Protein OPG050 (OPG050) in Vaccinia virus [P68603]

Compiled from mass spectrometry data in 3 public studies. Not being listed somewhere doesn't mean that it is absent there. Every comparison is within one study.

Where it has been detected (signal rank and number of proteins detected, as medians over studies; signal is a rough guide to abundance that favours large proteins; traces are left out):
* HFFF-TERT fibroblasts (Homo sapiens with Vaccinia virus)  no. 3000 of 6500 (2 studies, 2300 to 3700)

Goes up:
* human HFFF-TERT fibroblasts | vaccinia virus 6 h vs 18 h mock | 12x (n=3)
* human HFFF-TERT fibroblasts | vaccinia virus 8 h vs 18 h mock | 30x (n=3)
* human HFFF-TERT fibroblasts | vaccinia virus 12 h vs 18 h mock | 43x (n=3)
* human HFFF-TERT fibroblasts | vaccinia virus 18 h vs 18 h mock | 46x (n=3)
* human HFFF-TERT fibroblasts | vaccinia virus vs mock, both with AraC for 6 h | 9.6x (n=3)
* human HFFF-TERT telomerase-immortalised foreskin fibroblasts | MVA infection (2 h) vs mock-infected | 10x (n=2)
* human HFFF-TERT telomerase-immortalised foreskin fibroblasts | MVA infection (4 h) vs mock-infected | 5.8x (n=2)
* human HFFF-TERT telomerase-immortalised foreskin fibroblasts | MVA infection (8 h) vs mock-infected | 6.2x (n=2)
* human HFFF-TERT telomerase-immortalised foreskin fibroblasts | MVA infection (12 h) vs mock-infected | 6.4x (n=2); this study has 2 more such comparisons
* human PANC-1 pancreatic carcinoma cells | vvDD-IL15 vaccinia virus infection vs mock | 16x (n=4)
* human PANC-1 pancreatic carcinoma cells | vvDD-IL2 vaccinia virus infection vs mock | 15x (n=4)

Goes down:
* human HFFF-TERT fibroblasts | MG132 (from 2 h after infection) vs no MG132, in vaccinia virus infection at 12 h | 4.3x (n=3)